PRPS16, Plastid ribosomal protein S16, Chlamydomonas reinhardtii

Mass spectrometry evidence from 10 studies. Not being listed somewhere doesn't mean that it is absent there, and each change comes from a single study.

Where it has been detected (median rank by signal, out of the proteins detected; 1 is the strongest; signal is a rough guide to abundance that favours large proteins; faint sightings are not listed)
* cultured cells  #310 of 1900 (9 studies, middle half 180 to 420)

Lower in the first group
* 0.2 M NaCl for 18 h vs time-matched control without added NaCl [cultures of Chlamydomonas reinhardtii low-starch strain CC-4325 sta1-1 grown in TAP medium]: 1.5× (n=2)
* high light for 24 h vs normal light [Chlamydomonas reinhardtii cells grown photoautotrophically in TP medium (strains CC-124, CC-125 and CC-4375 IFT46::YFP)]: 1.5× (n=12)

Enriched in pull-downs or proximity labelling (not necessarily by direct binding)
* HA-tagged uS3 pull-down (chloramphenicol) vs wild-type untagged control pull-down [anti-HA pull-downs from Chlamydomonas reinhardtii cells]: 8.2× (n=3)